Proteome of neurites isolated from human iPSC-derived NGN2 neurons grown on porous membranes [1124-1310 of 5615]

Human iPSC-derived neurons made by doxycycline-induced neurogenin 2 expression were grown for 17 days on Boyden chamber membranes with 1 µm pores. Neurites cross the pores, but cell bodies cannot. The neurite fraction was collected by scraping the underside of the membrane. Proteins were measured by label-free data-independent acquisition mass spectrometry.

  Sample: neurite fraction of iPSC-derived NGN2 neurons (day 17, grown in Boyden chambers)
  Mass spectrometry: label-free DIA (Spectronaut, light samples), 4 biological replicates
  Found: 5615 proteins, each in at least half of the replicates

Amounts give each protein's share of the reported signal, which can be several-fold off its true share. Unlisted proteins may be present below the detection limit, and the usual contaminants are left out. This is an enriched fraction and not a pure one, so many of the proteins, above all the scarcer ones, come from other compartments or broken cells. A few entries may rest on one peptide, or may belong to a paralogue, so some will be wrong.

{"Gene": "NDUFA11", "Amount (%)": 0.012, "Found in": "4/4", "Known location": "mitochondrion"}
{"Gene": "RCN2", "Amount (%)": 0.012, "Found in": "4/4", "Known location": "endoplasmic reticulum"}
{"Gene": "RAB8A", "Amount (%)": 0.012, "Found in": "4/4", "Known location": "cell membrane and Golgi"}
{"Gene": "RAB3D", "Amount (%)": 0.012, "Found in": "4/4", "Known location": "cell membrane"}
{"Gene": "ACADVL", "Amount (%)": 0.012, "Found in": "4/4", "Known location": "mitochondrion"}
{"Gene": "PRKACG", "Amount (%)": 0.012, "Found in": "4/4", "Known location": ""}
{"Gene": "RPS6", "Amount (%)": 0.012, "Found in": "4/4", "Known location": "cytoplasm and nucleus"}
{"Gene": "SLC7A5", "Amount (%)": 0.012, "Found in": "4/4", "Known location": "apical cell membrane and cell membrane"}
{"Gene": "CTNND2", "Amount (%)": 0.012, "Found in": "4/4", "Known location": "nucleus and cell junction"}
{"Gene": "LRRC57", "Amount (%)": 0.012, "Found in": "4/4", "Known location": "membrane"}
{"Gene": "DTYMK", "Amount (%)": 0.012, "Found in": "4/4", "Known location": ""}
{"Gene": "GTF2F2", "Amount (%)": 0.012, "Found in": "3/4", "Known location": "nucleus"}
{"Gene": "CARHSP1", "Amount (%)": 0.012, "Found in": "4/4", "Known location": "cytoplasm and p-body"}
{"Gene": "DCTN3", "Amount (%)": 0.012, "Found in": "4/4", "Known location": "cytoplasm and cytoskeleton"}
{"Gene": "SRR", "Amount (%)": 0.012, "Found in": "4/4", "Known location": ""}
{"Gene": "RAB7B", "Amount (%)": 0.012, "Found in": "4/4", "Known location": "late endosome and lysosome"}
{"Gene": "ABR", "Amount (%)": 0.012, "Found in": "4/4", "Known location": "cell projection and dendritic spine"}
{"Gene": "MOB2", "Amount (%)": 0.012, "Found in": "4/4", "Known location": "nucleus and cytoplasm"}
{"Gene": "NDUFB3", "Amount (%)": 0.012, "Found in": "4/4", "Known location": "mitochondrion"}
{"Gene": "COPS3", "Amount (%)": 0.012, "Found in": "4/4", "Known location": "cytoplasm and nucleus"}
{"Gene": "COX20", "Amount (%)": 0.012, "Found in": "4/4", "Known location": "mitochondrion"}
{"Gene": "OSBPL8", "Amount (%)": 0.012, "Found in": "4/4", "Known location": "endoplasmic reticulum and nucleus"}
{"Gene": "PRMT1", "Amount (%)": 0.012, "Found in": "4/4", "Known location": "nucleus and nucleoplasm"}
{"Gene": "COPA", "Amount (%)": 0.012, "Found in": "4/4", "Known location": "cytoplasm and Golgi"}
{"Gene": "GPC2", "Amount (%)": 0.012, "Found in": "4/4", "Known location": "cell membrane and secreted"}
{"Gene": "CRIP2", "Amount (%)": 0.012, "Found in": "4/4", "Known location": ""}
{"Gene": "SARS2", "Amount (%)": 0.012, "Found in": "4/4", "Known location": "mitochondrion"}
{"Gene": "TMEM33", "Amount (%)": 0.012, "Found in": "4/4", "Known location": "endoplasmic reticulum and melanosome"}
{"Gene": "PITRM1", "Amount (%)": 0.012, "Found in": "4/4", "Known location": "mitochondrion"}
{"Gene": "CDH4", "Amount (%)": 0.012, "Found in": "4/4", "Known location": "cell membrane"}
{"Gene": "PPCS", "Amount (%)": 0.012, "Found in": "4/4", "Known location": ""}
{"Gene": "GSTM3", "Amount (%)": 0.012, "Found in": "4/4", "Known location": "cytoplasm"}
{"Gene": "LMAN2", "Amount (%)": 0.012, "Found in": "4/4", "Known location": "endoplasmic reticulum and Golgi"}
{"Gene": "LIN7A", "Amount (%)": 0.012, "Found in": "4/4", "Known location": "cell membrane and basolateral cell membrane"}
{"Gene": "CDC42BPB", "Amount (%)": 0.012, "Found in": "4/4", "Known location": "cytoplasm and cell membrane"}
{"Gene": "CCDC136", "Amount (%)": 0.012, "Found in": "3/4", "Known location": "cytoplasmic vesicle and secretory vesicle"}
{"Gene": "MVK", "Amount (%)": 0.012, "Found in": "4/4", "Known location": "cytoplasm and peroxisome"}
{"Gene": "UBE2M", "Amount (%)": 0.012, "Found in": "4/4", "Known location": ""}
{"Gene": "MICAL1", "Amount (%)": 0.012, "Found in": "4/4", "Known location": "cytoplasm and cytoskeleton"}
{"Gene": "STRIP1", "Amount (%)": 0.012, "Found in": "4/4", "Known location": "cytoplasm"}
{"Gene": "DHX33", "Amount (%)": 0.012, "Found in": "3/4", "Known location": "nucleus and nucleolus"}
{"Gene": "WNK2", "Amount (%)": 0.012, "Found in": "4/4", "Known location": "cytoplasm and cell membrane"}
{"Gene": "GRK2", "Amount (%)": 0.012, "Found in": "4/4", "Known location": "cytoplasm and cell membrane"}
{"Gene": "SLC44A2", "Amount (%)": 0.012, "Found in": "4/4", "Known location": "cell membrane and mitochondrion"}
{"Gene": "FLOT2", "Amount (%)": 0.012, "Found in": "4/4", "Known location": "cell membrane and membrane"}
{"Gene": "CYRIA", "Amount (%)": 0.012, "Found in": "4/4", "Known location": "membrane"}
{"Gene": "FAF2", "Amount (%)": 0.011, "Found in": "4/4", "Known location": "cytoplasm and lipid droplet"}
{"Gene": "DMTN", "Amount (%)": 0.011, "Found in": "4/4", "Known location": "cytoplasm and cytosol"}
{"Gene": "PNPT1", "Amount (%)": 0.011, "Found in": "4/4", "Known location": "cytoplasm and mitochondrion"}
{"Gene": "CYTH2", "Amount (%)": 0.011, "Found in": "4/4", "Known location": "cell membrane and cytoplasm"}
{"Gene": "NCS1", "Amount (%)": 0.011, "Found in": "4/4", "Known location": "Golgi and postsynaptic density"}
{"Gene": "CAPZA2", "Amount (%)": 0.011, "Found in": "4/4", "Known location": ""}
{"Gene": "URI1", "Amount (%)": 0.011, "Found in": "3/4", "Known location": "nucleus and cytoplasm"}
{"Gene": "SPRYD4", "Amount (%)": 0.011, "Found in": "4/4", "Known location": ""}
{"Gene": "MKI67", "Amount (%)": 0.011, "Found in": "4/4", "Known location": "chromosome and nucleus"}
{"Gene": "FYN", "Amount (%)": 0.011, "Found in": "4/4", "Known location": "cytoplasm and nucleus"}
{"Gene": "ACAD8", "Amount (%)": 0.011, "Found in": "4/4", "Known location": "mitochondrion"}
{"Gene": "YWHAQ", "Amount (%)": 0.011, "Found in": "4/4", "Known location": "cytoplasm"}
{"Gene": "RAP1GDS1", "Amount (%)": 0.011, "Found in": "4/4", "Known location": "cytoplasm and cytosol"}
{"Gene": "EIF4G1", "Amount (%)": 0.011, "Found in": "4/4", "Known location": "cytoplasm and nucleus"}
{"Gene": "SERPINB9", "Amount (%)": 0.011, "Found in": "4/4", "Known location": "cytoplasm"}
{"Gene": "PPP2R5B", "Amount (%)": 0.011, "Found in": "4/4", "Known location": "cytoplasm"}
{"Gene": "TSPAN18", "Amount (%)": 0.011, "Found in": "4/4", "Known location": "membrane"}
{"Gene": "CAMKV", "Amount (%)": 0.011, "Found in": "4/4", "Known location": "cell membrane and cytoplasmic vesicle membrane"}
{"Gene": "POLD2", "Amount (%)": 0.011, "Found in": "4/4", "Known location": "nucleus"}
{"Gene": "TMSB10", "Amount (%)": 0.011, "Found in": "4/4", "Known location": "cytoplasm and cytoskeleton"}
{"Gene": "CLTCL1", "Amount (%)": 0.011, "Found in": "3/4", "Known location": "cytoplasmic vesicle membrane and membrane"}
{"Gene": "TXNDC5", "Amount (%)": 0.011, "Found in": "4/4", "Known location": "endoplasmic reticulum"}
{"Gene": "NRXN2", "Amount (%)": 0.011, "Found in": "4/4", "Known location": "presynaptic cell membrane"}
{"Gene": "DMAC2L", "Amount (%)": 0.011, "Found in": "4/4", "Known location": "mitochondrion"}
{"Gene": "ITM2C", "Amount (%)": 0.011, "Found in": "4/4", "Known location": "lysosome and cell membrane"}
{"Gene": "TUBG1", "Amount (%)": 0.011, "Found in": "4/4", "Known location": "cytoplasm and cytoskeleton"}
{"Gene": "RAB39B", "Amount (%)": 0.011, "Found in": "4/4", "Known location": "cell membrane and cytoplasmic vesicle membrane"}
{"Gene": "SH3BGRL2", "Amount (%)": 0.011, "Found in": "4/4", "Known location": "nucleus"}
{"Gene": "MRPS18A", "Amount (%)": 0.011, "Found in": "4/4", "Known location": "mitochondrion"}
{"Gene": "TIMM23", "Amount (%)": 0.011, "Found in": "4/4", "Known location": "mitochondrion"}
{"Gene": "ADNP", "Amount (%)": 0.011, "Found in": "4/4", "Known location": "nucleus and chromosome"}
{"Gene": "GCN1", "Amount (%)": 0.011, "Found in": "4/4", "Known location": "cytoplasm"}
{"Gene": "EFNB2", "Amount (%)": 0.011, "Found in": "4/4", "Known location": "cell membrane and cell junction"}
{"Gene": "TNPO2", "Amount (%)": 0.011, "Found in": "4/4", "Known location": "cytoplasm and nucleus"}
{"Gene": "PIP5K1A", "Amount (%)": 0.011, "Found in": "4/4", "Known location": "cell membrane and cytoplasm"}
{"Gene": "ROGDI", "Amount (%)": 0.011, "Found in": "4/4", "Known location": "nucleus and presynapse"}
{"Gene": "NDUFS6", "Amount (%)": 0.011, "Found in": "4/4", "Known location": "mitochondrion"}
{"Gene": "DCBLD2", "Amount (%)": 0.011, "Found in": "4/4", "Known location": "membrane"}
{"Gene": "CR1", "Amount (%)": 0.011, "Found in": "4/4", "Known location": "membrane"}
{"Gene": "RPS7", "Amount (%)": 0.011, "Found in": "4/4", "Known location": "cytoplasm and cytoskeleton"}
{"Gene": "PDE12", "Amount (%)": 0.011, "Found in": "4/4", "Known location": "mitochondrion"}
{"Gene": "DYNC1I1", "Amount (%)": 0.011, "Found in": "4/4", "Known location": "cytoplasm and chromosome"}
{"Gene": "PYCR1", "Amount (%)": 0.011, "Found in": "4/4", "Known location": "mitochondrion"}
{"Gene": "MAGED2", "Amount (%)": 0.011, "Found in": "4/4", "Known location": ""}
{"Gene": "COPS7B", "Amount (%)": 0.011, "Found in": "4/4", "Known location": "cytoplasm and nucleus"}
{"Gene": "MAP4K4", "Amount (%)": 0.011, "Found in": "4/4", "Known location": "cytoplasm"}
{"Gene": "HSPA6", "Amount (%)": 0.011, "Found in": "4/4", "Known location": ""}
{"Gene": "UFD1", "Amount (%)": 0.011, "Found in": "4/4", "Known location": "nucleus and cytoplasm"}
{"Gene": "DIS3L2", "Amount (%)": 0.011, "Found in": "4/4", "Known location": "cytoplasm and p-body"}
{"Gene": "STK26", "Amount (%)": 0.011, "Found in": "4/4", "Known location": "cytoplasm and Golgi"}
{"Gene": "SMAD2", "Amount (%)": 0.011, "Found in": "4/4", "Known location": "cytoplasm and nucleus"}
{"Gene": "CACNB3", "Amount (%)": 0.011, "Found in": "4/4", "Known location": "cytoplasm"}
{"Gene": "GLRX5", "Amount (%)": 0.011, "Found in": "3/4", "Known location": "mitochondrion"}
{"Gene": "JUP", "Amount (%)": 0.011, "Found in": "4/4", "Known location": "cell junction and adherens junction"}
{"Gene": "ACYP2", "Amount (%)": 0.011, "Found in": "4/4", "Known location": ""}
{"Gene": "MMUT", "Amount (%)": 0.011, "Found in": "4/4", "Known location": "mitochondrion and cytoplasm"}
{"Gene": "DCAF7", "Amount (%)": 0.011, "Found in": "4/4", "Known location": "cytoplasm and nucleus"}
{"Gene": "MRPS23", "Amount (%)": 0.011, "Found in": "4/4", "Known location": "mitochondrion"}
{"Gene": "SHC2", "Amount (%)": 0.011, "Found in": "4/4", "Known location": ""}
{"Gene": "SLC30A9", "Amount (%)": 0.011, "Found in": "4/4", "Known location": "mitochondrion and nucleus"}
{"Gene": "MTCH1", "Amount (%)": 0.011, "Found in": "4/4", "Known location": "mitochondrion"}
{"Gene": "ECHS1", "Amount (%)": 0.011, "Found in": "4/4", "Known location": "mitochondrion"}
{"Gene": "CEP135", "Amount (%)": 0.011, "Found in": "4/4", "Known location": "cytoplasm and cytoskeleton"}
{"Gene": "FAM107B", "Amount (%)": 0.011, "Found in": "4/4", "Known location": ""}
{"Gene": "SURF4", "Amount (%)": 0.011, "Found in": "4/4", "Known location": "endoplasmic reticulum and Golgi"}
{"Gene": "IGSF8", "Amount (%)": 0.011, "Found in": "4/4", "Known location": "cell membrane"}
{"Gene": "COPS8", "Amount (%)": 0.011, "Found in": "4/4", "Known location": "cytoplasm and nucleus"}
{"Gene": "DRAP1", "Amount (%)": 0.011, "Found in": "3/4", "Known location": "nucleus"}
{"Gene": "SESTD1", "Amount (%)": 0.011, "Found in": "4/4", "Known location": ""}
{"Gene": "NEDD8", "Amount (%)": 0.011, "Found in": "4/4", "Known location": "nucleus"}
{"Gene": "DYNLT1", "Amount (%)": 0.011, "Found in": "4/4", "Known location": "Golgi and cytoplasm"}
{"Gene": "UNC13B", "Amount (%)": 0.011, "Found in": "4/4", "Known location": "cytoplasm and membrane"}
{"Gene": "NECTIN2", "Amount (%)": 0.011, "Found in": "4/4", "Known location": "cell membrane"}
{"Gene": "ARRB1", "Amount (%)": 0.011, "Found in": "4/4", "Known location": "cytoplasm and nucleus"}
{"Gene": "BRWD1", "Amount (%)": 0.011, "Found in": "4/4", "Known location": "cytoplasm and nucleus"}
{"Gene": "DTX3", "Amount (%)": 0.011, "Found in": "4/4", "Known location": "cytoplasm"}
{"Gene": "VPS36", "Amount (%)": 0.011, "Found in": "4/4", "Known location": "cytoplasm and endosome"}
{"Gene": "EXOC1", "Amount (%)": 0.011, "Found in": "4/4", "Known location": "midbody and midbody ring"}
{"Gene": "CHMP3", "Amount (%)": 0.011, "Found in": "4/4", "Known location": "cytoplasm and cytosol"}
{"Gene": "CCNY", "Amount (%)": 0.011, "Found in": "4/4", "Known location": "cell membrane and nucleus"}
{"Gene": "RAB4B", "Amount (%)": 0.011, "Found in": "4/4", "Known location": "cell membrane and early endosome membrane"}
{"Gene": "SYNCRIP", "Amount (%)": 0.011, "Found in": "4/4", "Known location": "cytoplasm and microsome"}
{"Gene": "ARMC10", "Amount (%)": 0.011, "Found in": "4/4", "Known location": "endoplasmic reticulum and mitochondrion"}
{"Gene": "SV2A", "Amount (%)": 0.011, "Found in": "4/4", "Known location": "presynapse and cytoplasmic vesicle"}
{"Gene": "DAP3", "Amount (%)": 0.011, "Found in": "4/4", "Known location": "mitochondrion"}
{"Gene": "IFT27", "Amount (%)": 0.011, "Found in": "4/4", "Known location": "cell projection and cilium"}
{"Gene": "PACS2", "Amount (%)": 0.011, "Found in": "4/4", "Known location": "endoplasmic reticulum and mitochondrion"}
{"Gene": "RAB12", "Amount (%)": 0.011, "Found in": "4/4", "Known location": "recycling endosome membrane and lysosome"}
{"Gene": "EXOC5", "Amount (%)": 0.011, "Found in": "4/4", "Known location": "cytoplasm and midbody"}
{"Gene": "PHIP", "Amount (%)": 0.011, "Found in": "4/4", "Known location": "nucleus"}
{"Gene": "UBXN1", "Amount (%)": 0.011, "Found in": "4/4", "Known location": "cytoplasm"}
{"Gene": "TWF1", "Amount (%)": 0.011, "Found in": "4/4", "Known location": "cytoplasm and cytoskeleton"}
{"Gene": "RPN2", "Amount (%)": 0.011, "Found in": "4/4", "Known location": "endoplasmic reticulum"}
{"Gene": "SERINC1", "Amount (%)": 0.011, "Found in": "4/4", "Known location": "endoplasmic reticulum"}
{"Gene": "CNP", "Amount (%)": 0.011, "Found in": "4/4", "Known location": "membrane and melanosome"}
{"Gene": "TBC1D17", "Amount (%)": 0.011, "Found in": "4/4", "Known location": "cytoplasmic vesicle and autophagosome"}
{"Gene": "DOCK3", "Amount (%)": 0.011, "Found in": "4/4", "Known location": "cytoplasm"}
{"Gene": "TACC2", "Amount (%)": 0.011, "Found in": "4/4", "Known location": "cytoplasm and nucleus"}
{"Gene": "IPO4", "Amount (%)": 0.011, "Found in": "4/4", "Known location": "cytoplasm and nucleus"}
{"Gene": "EIF2S1", "Amount (%)": 0.011, "Found in": "4/4", "Known location": "cytoplasm and stress granule"}
{"Gene": "SURF1", "Amount (%)": 0.011, "Found in": "4/4", "Known location": "mitochondrion"}
{"Gene": "TMEM97", "Amount (%)": 0.01, "Found in": "4/4", "Known location": "rough endoplasmic reticulum membrane and nucleus"}
{"Gene": "NDUFV2", "Amount (%)": 0.01, "Found in": "4/4", "Known location": "mitochondrion"}
{"Gene": "MRPL41", "Amount (%)": 0.01, "Found in": "4/4", "Known location": "mitochondrion"}
{"Gene": "MARK2", "Amount (%)": 0.01, "Found in": "4/4", "Known location": "cell membrane and cytoplasm"}
{"Gene": "DLG1", "Amount (%)": 0.01, "Found in": "4/4", "Known location": "cell membrane and basolateral cell membrane"}
{"Gene": "RTCA", "Amount (%)": 0.01, "Found in": "4/4", "Known location": "nucleus and nucleoplasm"}
{"Gene": "IER3IP1", "Amount (%)": 0.01, "Found in": "4/4", "Known location": "endoplasmic reticulum"}
{"Gene": "ATP6V1D", "Amount (%)": 0.01, "Found in": "4/4", "Known location": "membrane and cytoplasmic vesicle"}
{"Gene": "SCAMP4", "Amount (%)": 0.01, "Found in": "4/4", "Known location": "membrane"}
{"Gene": "AGL", "Amount (%)": 0.01, "Found in": "4/4", "Known location": "cytoplasm"}
{"Gene": "HPCAL1", "Amount (%)": 0.01, "Found in": "4/4", "Known location": "membrane"}
{"Gene": "RETREG3", "Amount (%)": 0.01, "Found in": "4/4", "Known location": "endoplasmic reticulum"}
{"Gene": "SLITRK5", "Amount (%)": 0.01, "Found in": "4/4", "Known location": "membrane"}
{"Gene": "RUSF1", "Amount (%)": 0.01, "Found in": "4/4", "Known location": "membrane"}
{"Gene": "USP9X", "Amount (%)": 0.01, "Found in": "4/4", "Known location": "cytoplasm and cytosol"}
{"Gene": "ANKRD13D", "Amount (%)": 0.01, "Found in": "4/4", "Known location": "cell membrane and late endosome"}
{"Gene": "VAC14", "Amount (%)": 0.01, "Found in": "4/4", "Known location": "endosome membrane and microsome membrane"}
{"Gene": "TBCB", "Amount (%)": 0.01, "Found in": "4/4", "Known location": "cytoplasm and cytoskeleton"}
{"Gene": "TKFC", "Amount (%)": 0.01, "Found in": "4/4", "Known location": ""}
{"Gene": "MYO1B", "Amount (%)": 0.01, "Found in": "4/4", "Known location": ""}
{"Gene": "HKDC1", "Amount (%)": 0.01, "Found in": "4/4", "Known location": "cytoplasm and mitochondrion"}
{"Gene": "CHMP5", "Amount (%)": 0.01, "Found in": "4/4", "Known location": "cytoplasm and cytosol"}
{"Gene": "PRPF19", "Amount (%)": 0.01, "Found in": "4/4", "Known location": "nucleus and nucleoplasm"}
{"Gene": "VPS11", "Amount (%)": 0.01, "Found in": "4/4", "Known location": "endosome and late endosome membrane"}
{"Gene": "PTPN11", "Amount (%)": 0.01, "Found in": "4/4", "Known location": "cytoplasm and nucleus"}
{"Gene": "CHMP6", "Amount (%)": 0.01, "Found in": "4/4", "Known location": "endomembrane system and endosome membrane"}
{"Gene": "FAM162A", "Amount (%)": 0.01, "Found in": "4/4", "Known location": "mitochondrion"}
{"Gene": "RUFY2", "Amount (%)": 0.01, "Found in": "4/4", "Known location": "nucleus"}
{"Gene": "MYO3B", "Amount (%)": 0.01, "Found in": "4/4", "Known location": "cytoplasm and cytoskeleton"}
{"Gene": "TSG101", "Amount (%)": 0.01, "Found in": "4/4", "Known location": "cytoplasm and early endosome membrane"}
{"Gene": "MRPL58", "Amount (%)": 0.01, "Found in": "4/4", "Known location": "mitochondrion"}
{"Gene": "RAF1", "Amount (%)": 0.01, "Found in": "4/4", "Known location": "cytoplasm and cell membrane"}
{"Gene": "RAPH1", "Amount (%)": 0.01, "Found in": "4/4", "Known location": "cell membrane and cell projection"}
{"Gene": "MOGS", "Amount (%)": 0.01, "Found in": "4/4", "Known location": "endoplasmic reticulum"}
{"Gene": "U2SURP", "Amount (%)": 0.01, "Found in": "4/4", "Known location": "nucleus"}
{"Gene": "SNX2", "Amount (%)": 0.01, "Found in": "4/4", "Known location": "early endosome membrane and cell projection"}
{"Gene": "NAMPT", "Amount (%)": 0.01, "Found in": "4/4", "Known location": "nucleus and cytoplasm"}
{"Gene": "PRXL2B", "Amount (%)": 0.01, "Found in": "4/4", "Known location": "cytoplasm and cytosol"}
{"Gene": "SCD5", "Amount (%)": 0.01, "Found in": "4/4", "Known location": "endoplasmic reticulum"}
{"Gene": "NCAM2", "Amount (%)": 0.01, "Found in": "4/4", "Known location": "cell membrane"}